**Plasmodium berghei Rhoptry neck protein 12 (PBANKA_0501400)**

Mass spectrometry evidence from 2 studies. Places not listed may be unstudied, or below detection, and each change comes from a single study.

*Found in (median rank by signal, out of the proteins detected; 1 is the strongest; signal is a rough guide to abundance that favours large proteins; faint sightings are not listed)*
- schizonts — #580 of 1800 (1 study)
- salivary gland (Anopheles gambiae with Plasmodium berghei) — #1400 of 3000 (1 study)

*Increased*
- Plasmodium berghei infection vs uninfected [salivary glands of adult female Anopheles gambiae mosquitoes]: quantified only in P. berghei infected (n=3)

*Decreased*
- gexp15 knockout vs parental wild type [saponin-treated schizonts purified from infected mice, Plasmodium berghei ANKA]: 2.1x (n=4)